Schizosaccharomyces pombe hac1 (2-hydroxyacyl-CoA lyase)

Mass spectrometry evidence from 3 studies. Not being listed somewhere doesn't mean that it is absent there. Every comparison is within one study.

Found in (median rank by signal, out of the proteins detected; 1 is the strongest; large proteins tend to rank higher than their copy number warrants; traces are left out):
cultured cells: #1600 of 3000 (2 studies, 1500 to 1700)

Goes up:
Schizosaccharomyces pombe whole-cell lysates; phosphate-free medium for 8 h vs before starvation: 1.5-fold
Schizosaccharomyces pombe whole-cell lysates; phosphate-free medium for 12 h vs before starvation: 1.6-fold
Schizosaccharomyces pombe whole-cell lysates; phosphate-free medium for 24 h vs before starvation: 2-fold